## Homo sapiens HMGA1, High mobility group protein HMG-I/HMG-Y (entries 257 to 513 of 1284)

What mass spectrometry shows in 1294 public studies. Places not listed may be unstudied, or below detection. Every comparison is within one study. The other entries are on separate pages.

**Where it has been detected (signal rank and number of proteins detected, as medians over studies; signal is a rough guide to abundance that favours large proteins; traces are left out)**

451Lu cells; #520 of 4000 (1 study)
brain organoids (Homo sapiens with Oropouche virus); #610 of 5200 (1 study)
triple-negative breast cancer cells; #400 of 2300 (1 study)
nasal epithelium ALI culture; #550 of 4300 (1 study)
monocyte-derived mature dendritic cells; #530 of 3900 (1 study)
oral squamous cell carcinoma tissue; #350 of 1700 (1 study)
monocyte-derived macrophages; #640 of 5700 (7 studies, 72 to 2800)
SW620 cells; #690 of 6500 (5 studies, 120 to 2900)
Huh7 xenograft tumor (Homo sapiens with Mus musculus); #570 of 4400 (1 study)
brown adipocytes; #470 of 3100 (1 study)
OCI-AML2 cells; #620 of 5200 (2 studies, 520 to 730)
SH-SY5Y cells; #740 of 7300 (14 studies, middle half 380 to 1300)
placental villi (Homo sapiens with Zika virus); #490 of 3200 (1 study)
HPAC cells; #420 of 2400 (3 studies, 57 to 850)
P12-ICHIKAWA cells; #500 of 3300 (1 study)
SW480 cells; #700 of 6500 (9 studies, middle half 430 to 730)
293T cells (Homo sapiens with Severe acute respiratory syndrome coronavirus 2); #760 of 7600 (1 study)
1321N1 cells; #910 of 11000 (1 study)
EGI-1 cells; #670 of 5800 (1 study)
A549 cells; #690 of 6200 (29 studies, middle half 460 to 1800)
brain microvascular endothelial cells; #620 of 4900 (5 studies, 130 to 800)
limbal epithelial stem cells; #570 of 4100 (1 study)
T cells; #560 of 4000 (7 studies, 89 to 2700)
A549 cells (Homo sapiens with Simian adenovirus Y25 with Severe acute respiratory syndrome coronavirus 2); #710 of 6400 (1 study)
CCRF-CEM cells; #540 of 3600 (1 study)
LGG275 astrocytoma cells; #660 of 5300 (1 study)
pancreatic cancer cells; #720 of 6300 (3 studies, 310 to 900)
NCI-H292 cells; #700 of 6000 (1 study)
SUIT-2 cells; #440 of 2300 (2 studies, 270 to 600)
monocyte-derived mature dendritic cells (Homo sapiens with Human alphaherpesvirus 2); #570 of 3900 (1 study)
1BR3-hTERT cells; #790 of 7400 (1 study)
HepG2 cells; #720 of 6200 (19 studies, middle half 340 to 950)
cholangiocytes; #800 of 7500 (1 study)
mature monocyte-derived dendritic cells; #580 of 3800 (1 study)
CD8+ T cell clones; #500 of 2800 (1 study)
HFF-1 cells; #640 of 4700 (4 studies, 230 to 910)
placental villi; #530 of 3200 (1 study)
induced regulatory T cells; #560 of 3500 (1 study)
NCI-H23 cells; #690 of 5400 (2 studies, 660 to 730)
dental pulp stem cells; #630 of 4400 (1 study)
thymus; #530 of 3100 (1 study)
LN-18 cells; #450 of 2300 (1 study)
CD8+ CAR-T cells; #760 of 6400 (1 study)
SW1463 cells; #890 of 8600 (1 study)
ovarian tumor; #820 of 7300 (3 studies, 580 to 1500)
coronary artery endothelial cells; #600 of 3900 (4 studies, 140 to 1000)
iPSC-derived neural cells; #880 of 8300 (1 study)
DAOY cells; #740 of 5900 (2 studies, 370 to 1100)
SW1990 cells; #810 of 7000 (1 study)
SeAx cells; #570 of 3500 (1 study)
Huh7 cells; #820 of 7200 (11 studies, middle half 610 to 1100)
RPMI-8226 cells; #760 of 6200 (2 studies, 250 to 1300)
MCF10A cells; #570 of 3400 (11 studies, middle half 280 to 790)
MRC-5 cells; #580 of 3500 (3 studies, 440 to 1300)
pheochromocytoma cells; #590 of 3600 (1 study)
monocyte-derived mature dendritic cells (Homo sapiens with Human alphaherpesvirus 1); #620 of 3900 (1 study)
AMO-1 cells; #620 of 3900 (2 studies, 610 to 640)
HFE145 cells; #490 of 2400 (1 study)
SK-N-BE(2) cells (Homo sapiens with Human alphaherpesvirus 3); #740 of 5600 (1 study)
pancreatic cancer cell lines; #590 of 3500 (1 study)
lymphoma cell lines; #960 of 9100 (1 study)
breast cell lines; #490 of 2300 (1 study)
mature monocyte-derived dendritic cells (Homo sapiens with human herpesvirus 2); #620 of 3800 (1 study)
BE(2)-C cells; #740 of 5400 (2 studies, 110 to 1400)
WM-266-4 cells; #500 of 2500 (1 study)
Merkel cell carcinoma xenograft tumor (Homo sapiens with Mus musculus); #1000 of 11000 (1 study)
iPSC-derived cardiomyocytes; #580 of 3300 (7 studies, 86 to 2700)
iPSC-derived podocytes; #600 of 3400 (1 study)
epidermis of skin equivalent; #620 of 3700 (1 study)
KMS-34 cells; #700 of 4700 (1 study)
PEO1 cells; #820 of 6300 (1 study)
A549 cells (Homo sapiens with Severe acute respiratory syndrome coronavirus 2); #660 of 4100 (4 studies, 430 to 1100)
dermal fibroblasts; #760 of 5300 (10 studies, middle half 510 to 1800)
frontal lobe; #560 of 3000 (1 study)
RPTEC/TERT1 cells; #600 of 3300 (2 studies, 510 to 690)
jejunal mucosa; #830 of 6400 (1 study)
BT40 cells; #710 of 4600 (1 study)
monocytes; #580 of 3100 (2 studies, 420 to 740)
Capan-2 cells; #510 of 2400 (3 studies, 320 to 660)
bronchial epithelial cells (Homo sapiens with Severe acute respiratory syndrome coronavirus 2); #770 of 5400 (1 study)
IMR-90 cells; #910 of 7500 (1 study)
SK-N-SH cells (Homo sapiens with Japanese encephalitis virus); #600 of 3200 (1 study)
RD cells; #950 of 7700 (2 studies, 490 to 1400)
MV4-11 cells; #880 of 6700 (5 studies, 330 to 1400)
AC16 cells; #870 of 6500 (2 studies, 420 to 1300)
CD34+ bone marrow cells; #690 of 4100 (1 study)
CD4+CCR6+ T cells; #770 of 5000 (1 study)
breast tumor; #740 of 4600 (5 studies, 480 to 1400)
low-grade serous ovarian carcinoma cell lines; #810 of 5500 (1 study)
meibomian gland carcinoma cells; #670 of 3800 (1 study)
bronchial epithelial cells; #670 of 3700 (3 studies, 170 to 940)
lung tumor; #780 of 5100 (4 studies, 280 to 2400)
SW480 and SW620 cells; #670 of 3700 (1 study)
Patu-T cells; #580 of 2800 (1 study)
pancreatic stellate cells; #570 of 2600 (2 studies, 110 to 1000)
HAP1 cells; #930 of 7100 (11 studies, middle half 570 to 1100)
hTERT RPE-1 cells; #940 of 7100 (3 studies, 840 to 1400)
neuroblastoma cells; #580 of 2700 (2 studies, 190 to 970)
mature monocyte-derived dendritic cells (Homo sapiens with human herpesvirus 1); #690 of 3800 (1 study)
HPDE cells; #570 of 2500 (1 study)
LM3 cells; #820 of 5300 (1 study)
SQ20B cells; #640 of 3200 (1 study)
bronchial epithelial cells (Homo sapiens with Severe acute respiratory syndrome-related coronavirus); #830 of 5400 (1 study)
naive T cells; #830 of 5400 (1 study)
NCI-H929 cells; #1000 of 8500 (1 study)
kidney tubular epithelial cells; #1100 of 9200 (1 study)
MOLT-4 cells; #850 of 5600 (2 studies, 570 to 1100)
Huh7 cells (Homo sapiens with MERS coronavirus); #950 of 6900 (1 study)
tumor; #910 of 6200 (1 study)
iPSC-derived neuronal cells; #1000 of 7600 (1 study)
jejunal enterocytes; #910 of 6200 (1 study)
COR-L24 cells; #1100 of 8500 (1 study)
Hs 578T cells; #880 of 5800 (1 study)
PEER cells; #680 of 3400 (1 study)
T-REx-293 cells; #990 of 7100 (2 studies, 420 to 1600)
SF188 cells; #620 of 2800 (1 study)
cultured cancer cells; #1100 of 8300 (1 study)
astrocytes; #830 of 4800 (2 studies, 810 to 850)
U1 cells (Homo sapiens with Human immunodeficiency virus 1); #960 of 6400 (1 study)
ALL-SIL cells; #690 of 3300 (1 study)
MEG-01 cells; #1000 of 7300 (2 studies, 470 to 1600)
RPE1 cells; #750 of 3800 (4 studies, 150 to 1000)
NCI-H1975 cells; #890 of 5500 (2 studies, 100 to 1700)
colon; #720 of 3500 (8 studies, middle half 420 to 1500)
SU-DIPGXIII cells; #620 of 2600 (1 study)
HFF-1 cells (Homo sapiens with Human betaherpesvirus 5); #860 of 5100 (1 study)
KYSE-270 cells; #1100 of 8300 (1 study)
mesenchymal stem cells; #840 of 4800 (4 studies, 400 to 1500)
LS1034 cells; #1100 of 7900 (1 study)
glioblastoma; #870 of 5000 (4 studies, 480 to 3400)
TT cells; #1100 of 8100 (1 study)
SK-MEL-28 cells; #1000 of 7000 (2 studies, 510 to 1600)
SK-BR-3 cells; #920 of 5600 (3 studies, 190 to 2300)
BPH1 cells; #500 of 1600 (1 study)
AC16 cells (Homo sapiens with Severe acute respiratory syndrome coronavirus 2); #830 of 4400 (1 study)
N/TERT-1 keratinocytes; #1000 of 6900 (1 study)
JJN-3 cells; #1200 of 8400 (1 study)
MDA-MB-436 cells; #510 of 1600 (1 study)
fibroblasts (Homo sapiens with human cytomegalovirus); #1000 of 6600 (1 study)
HEK293 cells; #980 of 6100 (43 studies, middle half 450 to 1400)
foreskin fibroblasts; #690 of 3000 (3 studies, 170 to 3200)
amnion; #580 of 2100 (1 study)
U2OS cells; #900 of 5000 (19 studies, middle half 440 to 1800)
3D intestinal model; #420 of 1100 (1 study)
HEK293T cells; #960 of 5700 (33 studies, middle half 750 to 1700)
MM.1S cells; #970 of 5600 (8 studies, middle half 730 to 1200)
ABC-1 cells; #740 of 3300 (1 study)
KGN cells; #830 of 4100 (3 studies, 630 to 1700)
iPSC-derived microglia; #1100 of 6500 (3 studies, 440 to 1100)
HFFF-TERT fibroblasts (Homo sapiens with Vaccinia virus); #1100 of 6900 (2 studies, 940 to 1200)
Kasumi-1 cells; #880 of 4500 (3 studies, 480 to 2300)
leukocytes; #390 of 880 (1 study)
ACHN cells; #770 of 3400 (1 study)
monocyte-derived dendritic cells; #610 of 2100 (1 study)
memory T cells; #980 of 5500 (1 study)
TEX cells; #1100 of 6800 (1 study)
H1792 cells; #710 of 2900 (1 study)
OVSAHO cells; #930 of 5000 (1 study)
epidermis; #630 of 2200 (2 studies, 300 to 960)
cardiac organoids; #960 of 5200 (2 studies, 190 to 1700)
duodenum; #510 of 1500 (1 study)
Huh7 cells (Homo sapiens with Severe acute respiratory syndrome coronavirus 2); #1000 of 5900 (2 studies, 710 to 1300)
SUP-T1 cells; #690 of 2700 (2 studies, 230 to 1200)
HMEC-1 cells; #770 of 3300 (1 study)
SNU-387 cells; #1100 of 6300 (2 studies, 340 to 1800)
aortic endothelial cells; #1100 of 6100 (2 studies, 320 to 1800)
BT-20 cells; #1200 of 8100 (1 study)
neutrophils; #750 of 3000 (4 studies, 560 to 1000)
SUM159PT cells; #1000 of 5500 (5 studies, 270 to 1500)
patient-derived tumoroids; #1100 of 6600 (1 study)
bile duct; #720 of 2800 (2 studies, 160 to 1300)
intestine; #630 of 2200 (1 study)
luminal progenitor cells; #1000 of 5800 (1 study)
MEL202 R625G-DEG cells; #1200 of 7900 (1 study)
MOLT-16 cells; #800 of 3400 (1 study)
SK-N-BE(2) cells; #1100 of 6600 (2 studies, 700 to 1500)
KM12L4a cells; #1000 of 5600 (1 study)
air-liquid interface bronchial epithelial cultures (Homo sapiens with Rhinovirus C); #600 of 1900 (1 study)
HFFF-TERT fibroblasts; #1200 of 6900 (2 studies, 890 to 1400)
GAMG cells; #1200 of 7400 (1 study)
cerebellum; #860 of 3700 (4 studies, 280 to 1800)
pancreatic islets; #960 of 4700 (3 studies, 430 to 3300)
cytotrophoblast progenitor cells; #760 of 2900 (1 study)
LN-229 cells; #750 of 2900 (1 study)
fibroblasts; #1100 of 5700 (6 studies, 400 to 2700)
podocytes; #730 of 2700 (2 studies, 510 to 960)
osteosarcoma cells; #1200 of 7100 (1 study)
cortical organoids; #1000 of 4900 (4 studies, 420 to 1500)
A549-ACE2 cells; #1100 of 5700 (3 studies, 230 to 4300)
high-grade glioma; #970 of 4600 (1 study)
THP-1 macrophages (Homo sapiens with Vaccinia virus); #1200 of 7200 (1 study)
OCI-AML3 cells; #950 of 4300 (3 studies, 660 to 950)
lung airway cells; #560 of 1500 (1 study)
Caco-2 cells; #970 of 4500 (5 studies, 200 to 1700)
HPB-ALL cells; #820 of 3200 (1 study)
liver microtissues; #520 of 1300 (1 study)
intestinal organoid monolayers (Homo sapiens with microbial community); #1200 of 6300 (1 study)
intrahepatic cholangiocarcinoma cell lines; #760 of 2700 (1 study)
ascending colon; #700 of 2300 (1 study)
Tig120 fibroblasts; #870 of 3500 (1 study)
testis; #1100 of 5700 (1 study)
umbilical cord blood; #690 of 2200 (1 study)
Ewing sarcoma xenograft tumors (Homo sapiens with Mus musculus); #1100 of 5600 (1 study)
adipose-derived stem cells; #830 of 3100 (1 study)
cortex-derived Silk-Ovarioids; #360 of 580 (1 study)
U251 cells; #1100 of 5700 (2 studies, 430 to 1800)
iPSC-derived myoblasts; #1100 of 5700 (1 study)
myoblasts (Homo sapiens with Zika virus); #870 of 3300 (1 study)
N/TERT keratinocytes; #1000 of 4700 (1 study)
synovial fibroblasts; #970 of 4100 (2 studies, 280 to 1700)
cerebral organoids; #1200 of 6100 (6 studies, 330 to 3700)
myoblasts; #890 of 3400 (1 study)
NCM460 cells; #560 of 1300 (1 study)
MCF7 and T47D cells; #1300 of 7400 (1 study)
LOUCY cells; #930 of 3600 (1 study)
Huh7 cells (Homo sapiens with SARS coronavirus); #1200 of 6500 (1 study)
T24 cells; #1200 of 5700 (3 studies, 230 to 1500)
activated CD4+ T cells; #920 of 3400 (1 study)
olfactory bulb; #910 of 3300 (1 study)
A549 cells (Homo sapiens with Human adenovirus C serotype 5); #1200 of 5600 (1 study)
DLD-1 cells; #1000 of 4200 (8 studies, middle half 830 to 1000)
iPSC-derived cortical neurons; #1200 of 5500 (2 studies, 300 to 2100)
Ramos cells; #1200 of 5500 (4 studies, 130 to 1300)
AML cells; #1200 of 5800 (4 studies, 53 to 4600)
pluripotent stem cell-derived neurons; #1000 of 4100 (1 study)
Expi293F cells; #940 of 3400 (1 study)
MDA-MB-468 cells; #1200 of 5600 (5 studies, 1100 to 1500)
thyroid; #740 of 2100 (2 studies, 640 to 840)
skin fibroblasts; #1000 of 3900 (8 studies, middle half 620 to 1400)
BT-474 cells; #1400 of 7300 (2 studies, 240 to 2600)
hepatic stellate cells; #1300 of 6400 (1 study)
colon goblet cells; #1400 of 6800 (1 study)
ARPE-19 cells; #1300 of 6600 (2 studies, 1300 to 1400)
U-87 MG cells; #1400 of 7400 (3 studies, 250 to 2000)
urothelial tumoroids; #1000 of 3800 (1 study)
cultured breast cell line; #1400 of 6900 (1 study)
OV231 cells; #1400 of 7200 (1 study)
thyroid gland; #900 of 2800 (2 studies, 720 to 1100)
SK-N-SH cells (Homo sapiens with Severe acute respiratory syndrome coronavirus 2); #1200 of 4600 (1 study)
HK-2 cells (Homo sapiens with Severe acute respiratory syndrome coronavirus 2); #1100 of 4300 (1 study)
bronchoalveolar lavage fluid; #650 of 1400 (2 studies, 610 to 700)
WaGa cells (Homo sapiens with Merkel cell polyomavirus); #1100 of 4000 (1 study)
vertebra; #1300 of 5700 (1 study)
colorectal tumor; #1200 of 5100 (4 studies, 710 to 1900)
transplanted colon organoids; #1200 of 4700 (1 study)
CD4+ CAR-T cells; #1200 of 5100 (1 study)
esophagus; #1300 of 5800 (3 studies, 330 to 3500)
MCF7-TR cells; #620 of 1300 (1 study)
renal proximal tubular epithelial cells; #1500 of 7500 (1 study)
LNCaP-abl cells; #750 of 1900 (1 study)
pancreas; #1200 of 4400 (4 studies, 200 to 1800)
SW48 cells; #1000 of 3400 (1 study)
olfactory neuroepithelial cells; #950 of 2900 (1 study)
urothelial tumor cells; #1100 of 3700 (1 study)
Huh7 cells (Homo sapiens with Dengue virus); #760 of 1800 (1 study)
trophoblast stem cells; #1300 of 5200 (2 studies, 430 to 2100)
cardiac fibroblasts; #1000 of 3200 (2 studies, 770 to 1200)